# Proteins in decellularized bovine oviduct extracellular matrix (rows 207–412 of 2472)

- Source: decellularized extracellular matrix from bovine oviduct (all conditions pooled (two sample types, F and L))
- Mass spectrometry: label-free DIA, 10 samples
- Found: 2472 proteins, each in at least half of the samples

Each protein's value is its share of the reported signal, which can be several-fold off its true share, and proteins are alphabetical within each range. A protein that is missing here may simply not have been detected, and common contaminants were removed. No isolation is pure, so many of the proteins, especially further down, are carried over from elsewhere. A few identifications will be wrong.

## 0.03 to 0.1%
Gene name,Protein,Annotated in
ACTN4,Alpha-actinin-4,nucleus and cytoplasm
BRK1,BRICK1 subunit of SCAR/WAVE actin nucleating complex,
CAVIN3,Caveolae-associated protein 3,cytoplasm and membrane
COL4A5,Collagen type IV alpha 5 chain,
CROCC,"Ciliary rootlet coiled-coil, rootletin",
DBN1,Drebrin 1,
DCTN2,Dynactin subunit 2,cytoplasm and cytoskeleton
DYNC1I2,Cytoplasmic dynein 1 intermediate chain 2,cytoplasm and cytoskeleton
DYNLL2,"Dynein light chain 2, cytoplasmic",cytoplasm and cytoskeleton
EEF1B,Elongation factor 1-beta,
FHL1,Four and a half LIM domains 1,
G6PD,Glucose-6-phosphate 1-dehydrogenase,
HNRNPF,Heterogeneous nuclear ribonucleoprotein F,nucleus and nucleoplasm
HRG,Histidine-rich glycoprotein,secreted
HSPB8,Heat shock protein beta-8,cytoplasm and nucleus
IGK,IGK protein,
ITIH1,Inter-alpha-trypsin inhibitor heavy chain H1,secreted
JCHAIN,Immunoglobulin J chain,
LASP1,LIM and SH3 domain protein 1,cytoplasm and cell cortex
LOC100847119,Uncharacterized protein,
LSM7,"LSM7 homolog, U6 small nuclear RNA and mRNA degradation associated",
MAPRE1,Microtubule-associated protein RP/EB family member 1,cytoplasm and cytoskeleton
MDH2,"Malate dehydrogenase, mitochondrial",mitochondrion
MIF,Macrophage migration inhibitory factor,secreted and cytoplasm
MLF1,Myeloid leukemia factor 1,cytoplasm and nucleus
MLF2,Myeloid leukemia factor 2,
MYH9,Myosin heavy chain 9,
NES,Nestin,
PALLD,"Palladin, cytoskeletal associated protein",
PDLIM3,PDZ and LIM domain protein 3,cytoplasm and myofibril
PPP1CB,Serine/threonine-protein phosphatase PP1-beta catalytic subunit,cytoplasm and nucleus
PSMB6,Proteasome subunit beta type-6,cytoplasm and nucleus
RPA3,Replication protein A3,
RPSA,Small ribosomal subunit protein uS2,cell membrane and cytoplasm
RTCB,RNA-splicing ligase RtcB homolog,nucleus and cytoplasm
S100A11,Protein S100,
SEPTIN8,Septin-8,cytoplasm and cytoskeleton
SND1,Staphylococcal nuclease domain-containing protein 1,cytoplasm and nucleus
SUB1,Activated RNA polymerase II transcriptional coactivator p15,
SYNC,"Syncoilin, intermediate filament protein",
SYNPO2,SYNPO2 protein,
TNC,Tenascin C,
TPM2,Tropomyosin beta chain,cytoplasm and cytoskeleton

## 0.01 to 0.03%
Gene name,Protein,Annotated in
A0A3Q1LSF0,Ig-like domain-containing protein,
A0A6B9SF49,Ig lamda chain variable region,
ACADSB,"Short/branched chain specific acyl-CoA dehydrogenase, mitochondrial",mitochondrion
ACTR1A,Actin related protein 1A,
AEBP1,AE binding protein 1,
ANXA6,Annexin A6,cytoplasm and melanosome
ANXA7,Annexin A7,
APOH,Beta-2-glycoprotein 1,secreted
ARL3,ADP-ribosylation factor-like protein 3,Golgi and cytoplasm
ATP1A1,Sodium/potassium-transporting ATPase subunit alpha-1,cell membrane and basolateral cell membrane
ATP5F1D,"ATP synthase F(1) complex subunit delta, mitochondrial",mitochondrion
BGN,Biglycan,secreted and extracellular space
CALD1,Non-muscle caldesmon,
CALR,Calreticulin,endoplasmic reticulum and cytoplasm
CAMK2D,Calcium/calmodulin-dependent protein kinase type II subunit delta,cell membrane and sarcolemma
CAP1,Adenylyl cyclase-associated protein 1,cell membrane
CAPZA1,F-actin-capping protein subunit alpha-1,cytoplasm and cytoskeleton
CAT,Catalase,peroxisome
CATHL1,Cathelicidin-1,secreted
CAV1,Caveolin-1,Golgi and cell membrane
CCN5,Cellular communication network factor 5,
CCT5,CCT-epsilon,
CCT8,T-complex protein 1 subunit theta,cytoplasm and cytoskeleton
CFL1,Cofilin-1,nucleus and cytoplasm
COL4A3,Collagen alpha-3(IV) chain,secreted and extracellular space
COL4A6,Collagen type IV alpha 6 chain,
COX4I1,"Cytochrome c oxidase subunit 4 isoform 1, mitochondrial",mitochondrion
COX5B,"Cytochrome c oxidase subunit 5B, mitochondrial",mitochondrion
COX7A2,"Cytochrome c oxidase subunit 7A2, mitochondrial",mitochondrion
CRYAB,Alpha-crystallin B chain,cytoplasm and nucleus
CSRP1,Cysteine and glycine-rich protein 1,nucleus
CTTN,Cortactin,
DCXR,L-xylulose reductase,membrane
DDOST,Dolichyl-diphosphooligosaccharide--protein glycosyltransferase 48 kDa subunit,endoplasmic reticulum
DDX1,ATP-dependent RNA helicase DDX1,nucleus and cytoplasm
DDX39B,Spliceosome RNA helicase DDX39B,nucleus and cytoplasm
DSP,Desmoplakin,
DSTN,Destrin,
ECM1,Extracellular matrix protein 1,
ECSOD,Superoxide dismutase,
EFEMP2,EGF containing fibulin extracellular matrix protein 2,
EIF3I,Eukaryotic translation initiation factor 3 subunit I,cytoplasm
EMILIN3,Elastin microfibril interfacer 3,
ERLIN2,Erlin-2,endoplasmic reticulum
ES1,Glutamine amidotransferase like class 1 domain containing 3A,
FERMT2,FERMT2 protein,
FKBP4,Peptidyl-prolyl cis-trans isomerase FKBP4,cytoplasm and cytosol
GP2,Glycoprotein 2,
GPI,Glucose-6-phosphate isomerase,cytoplasm and secreted
GSR,Glutathione reductase,
HNRNPA3,Heteroous nuclear ribonucleoprotein A3,
HNRNPD,Heteroous nuclear ribonucleoprotein D,
HNRNPH3,Heteroous nuclear ribonucleoprotein H3,
HNRNPL,Heteroous nuclear ribonucleoprotein L,
HNRNPU,Heterogeneous nuclear ribonucleoprotein U (Scaffold attachment factor A),
HNRPC,Heterogeneous nuclear ribonucleoprotein C (C1/C2),
HSP90AB1,Heat shock protein HSP 90-beta,cytoplasm and melanosome
HSPA2,Heat shock-related 70 kDa protein 2,cytoplasm and cytoskeleton
HSPA9,"Stress-70 protein, mitochondrial",mitochondrion and nucleus
HSPD1,"60 kDa heat shock protein, mitochondrial",mitochondrion
IDH2,"Isocitrate dehydrogenase [NADP], mitochondrial",mitochondrion
IQGAP1,IQ motif containing GTPase activating protein 1,
ITGA7,Integrin subunit alpha 7,
ITGB1,Integrin beta-1,cell membrane and cell projection
ITIH2,Inter-alpha-trypsin inhibitor heavy chain H2,
ITIH4,Inter-alpha-trypsin inhibitor heavy chain H4,secreted
KHSRP,KH-type splicing regulatory protein,
KIF12,Protein AMBP,
KLK1,Glandular kallikrein,
LGALS3,Galectin,
LIMS2,LIM and senescent cell antigen-like-containing domain protein 2,cell junction and focal adhesion
LOC100141266,Tubulin alpha chain,
LOX,Protein-lysine 6-oxidase,secreted and extracellular space
LSM2,U6 snRNA-associated Sm-like protein LSm2,
LSM5,U6 snRNA-associated Sm-like protein LSm5,nucleus
MACROH2A1,Core histone macro-H2A,
MAMDC2,MAM domain containing 2,
MANF,Mesencephalic astrocyte-derived neurotrophic factor,secreted and endoplasmic reticulum
MAOB,Amine oxidase [flavin-containing] B,mitochondrion
MAP1B,Microtubule associated protein 1B,
MAP4,Microtubule-associated protein 4,cytoplasm and cytoskeleton
MAPRE3,Microtubule associated protein RP/EB family member 3,
MECP2,Methyl-CpG-binding protein 2,
MYL4,Myosin light chain 4,
MYO1C,Unconventional myosin-Ic,cytoplasm and nucleus
NDUFS1,"NADH-ubiquinone oxidoreductase 75 kDa subunit, mitochondrial",mitochondrion
NPM1,Nucleophosmin,nucleus and nucleolus
ODAD1,Outer dynein arm-docking complex subunit 1,cytoplasm and cytoskeleton
OTUB1,Ubiquitin thioesterase,
P4HB,Protein disulfide-isomerase,endoplasmic reticulum and melanosome
PAWR,Pro-apoptotic WT1 regulator,
PCBP2,Poly(rC) binding protein 2,
PDIA4,Protein disulfide-isomerase A4,endoplasmic reticulum and melanosome
PDLIM4,PDZ and LIM domain protein 4,cytoplasm and cytoskeleton
PFDN6,Prefoldin subunit 6,
PGK1,Phosphoglycerate kinase 1,cytoplasm and cytosol
PGM5,PGM5 protein,
PLA2G1B,Phospholipase A2,secreted
PLG,Plasminogen,secreted
POLR2C,DNA-directed RNA polymerase II subunit RPB3,nucleus
POLR2L,"DNA-directed RNA polymerases I, II, and III subunit RPABC5",nucleus and nucleolus
PPIH,Peptidyl-prolyl cis-trans isomerase H,nucleus and cytoplasm
PPIL1,Peptidyl-prolyl cis-trans isomerase-like 1,nucleus
PPP1R12A,Protein phosphatase 1 regulatory subunit,
PPP1R12B,Protein phosphatase 1 regulatory subunit,
PPP2R1A,Serine/threonine-protein phosphatase 2A 65 kDa regulatory subunit A alpha isoform,cytoplasm and nucleus
PSMA4,Proteasome subunit alpha type-4,cytoplasm and nucleus
PSMA6,Proteasome subunit alpha type-6,cytoplasm and nucleus
PSMC3,"Proteasome 26S subunit, ATPase 3",
PURA,Purine rich element binding protein A,
RAB1B,Ras-related protein Rab-1B,cytoplasm and membrane
RABL3,Rab-like protein 3,
RAE1,mRNA export factor,cytoplasm and nucleus
RAN,GTP-binding nuclear protein Ran,nucleus and cytoplasm
RARRES1,Retinoic acid receptor responder 1,
RBBP7,Histone-binding protein RBBP7,nucleus
RBKS,Ribokinase,
RBM14,RNA-binding protein 14,nucleus and nucleolus
RCN1,Reticulocalbin 1,
RELCH,"RAB11 binding and LisH domain, coiled-coil and HEAT repeat containing",
RNH1,Ribonuclease inhibitor,
RNPS1,RNA-binding protein with serine-rich domain 1,nucleus and cytoplasm
RPL30,Large ribosomal subunit protein eL30,cytoplasm
RPS27A,Ubiquitin-ribosomal protein eS31 fusion protein,cytoplasm and nucleus
RPS27L,Small ribosomal subunit protein eS27-like,
RRBP1,Ribosome binding protein 1,
RUVBL2,RuvB-like 2,nucleus and nucleoplasm
SAP18,Histone deacetylase complex subunit SAP18,nucleus and cytoplasm
SDHB,"Succinate dehydrogenase [ubiquinone] iron-sulfur subunit, mitochondrial",mitochondrion
SELENBP1,Methanethiol oxidase,nucleus and cytoplasm
SEPTIN5,Septin-5,cytoplasm and cytoskeleton
SEPTIN9,Septin 9,
SERPINA3-2/SERPINA3-1,Serpin A3-2,cytoplasmic vesicle and secretory vesicle
SERPINC1,Antithrombin-III,secreted and extracellular space
SMTN,Smoothelin,
SNRPD3,Small nuclear ribonucleoprotein Sm D3,
SORBS1,Sorbin and SH3 domain containing 1,
SPARC,SPARC,secreted and extracellular space
SPTAN1,"Spectrin alpha, non-erythrocytic 1",
SPTBN1,Spectrin beta chain,
SRSF2,Serine/arginine-rich splicing factor 2,nucleus and nucleoplasm
SRSF6,Serine/arginine-rich splicing factor 6,nucleus
TAGLN2,Transgelin-2,
TES,Testin,cytoplasm and cell junction
TFF2,TFF2 protein,
TGFB1I1,Transforming growth factor beta-1-induced transcript 1 protein,cell junction and focal adhesion
THSD4,Thrombospondin type 1 domain containing 4,
TKT,Transketolase,
TNS1,Tensin-1,cell surface and cell junction
TNXB,Tenascin XB,
TPM3,Tropomyosin alpha-3 chain,cytoplasm and cytoskeleton
TPPP3,Tubulin polymerization-promoting protein family member 3,cytoplasm and cytoskeleton
TRIOBP,TRIO and F-actin binding protein,
TXN,Thioredoxin,nucleus and cytoplasm
TXNDC5,Thioredoxin domain containing 5,
UQCRFS1,"Cytochrome b-c1 complex subunit Rieske, mitochondrial",mitochondrion
VASP,Vasodilator-stimulated phosphoprotein,cytoplasm and cytoskeleton
VAT1,Vesicle amine transport 1,
VBP1,Prefoldin subunit 3,cytoplasm and nucleus
VCP,Transitional endoplasmic reticulum ATPase,cytoplasm and cytosol
VDAC1,Non-selective voltage-gated ion channel VDAC1,mitochondrion and cell membrane
YWHAB,14-3-3 protein beta/alpha,cytoplasm and melanosome
YWHAQ,14-3-3 protein theta,cytoplasm